# TG 20:4_20:4_22:6

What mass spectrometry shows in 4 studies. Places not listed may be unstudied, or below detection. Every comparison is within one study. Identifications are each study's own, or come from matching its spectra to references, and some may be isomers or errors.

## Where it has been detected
whole body (Haemonchus contortus)  1 study
small intestine (Mus musculus)  1 study
blood plasma (Mus musculus)  1 study
pancreatic tumor cancer cells (Mus musculus)  1 study